**Varicella-zoster virus ORF11, Tegument protein UL47 homolog [Q4JQW4]**

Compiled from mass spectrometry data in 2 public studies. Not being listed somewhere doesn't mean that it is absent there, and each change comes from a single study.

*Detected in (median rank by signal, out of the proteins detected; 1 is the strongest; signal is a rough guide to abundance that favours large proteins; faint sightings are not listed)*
- SK-N-BE(2) cells (Homo sapiens with Human alphaherpesvirus 3)  no. 180 of 5600 (1 study)
- iPSC-derived neurons (Homo sapiens with Human coronavirus 229E)  no. 4800 of 8200 (1 study)

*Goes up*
- VZV infection (48 h) vs uninfected — human SK-N-BE2 neuroblastoma cells — 300-fold (n=12)
- VZV infection (22 h) vs uninfected — human SK-N-BE2 neuroblastoma cells — 27-fold (n=4)
- VZV infection (30 h) vs uninfected — human SK-N-BE2 neuroblastoma cells — 55-fold (n=4)